Os01g0360600 (Dephospho-CoA kinase) in Oryza sativa

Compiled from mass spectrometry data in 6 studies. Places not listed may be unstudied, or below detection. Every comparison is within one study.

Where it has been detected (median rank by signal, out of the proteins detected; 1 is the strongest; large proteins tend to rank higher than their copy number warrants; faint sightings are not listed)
* seed — no. 1600 of 6000 (1 study)
* leaf — no. 2300 of 7700 (4 studies, 1700 to 3200)
* seedling — no. 1900 of 4200 (1 study)
* shoot (Oryza sativa with Rhizoctonia solani) — no. 2600 of 4300 (1 study)
* shoot — no. 2700 of 4300 (1 study)